MYOF – Myoferlin, Equus caballus [ENSECAP00000016470]

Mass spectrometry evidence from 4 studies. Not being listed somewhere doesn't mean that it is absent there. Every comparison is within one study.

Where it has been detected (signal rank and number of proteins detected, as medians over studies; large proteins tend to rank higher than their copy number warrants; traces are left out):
myofibroblasts  no. 34 of 3200 (1 study)
endometrium  no. 190 of 2000 (1 study)
common digital extensor tendon  no. 540 of 3800 (1 study)
deep digital flexor tendon  no. 580 of 3900 (1 study)
superficial digital flexor tendon  no. 660 of 4600 (1 study)
right atrium  no. 2900 of 4800 (1 study)
left atrium  no. 3100 of 4500 (1 study)
right ventricle  no. 3200 of 4600 (1 study)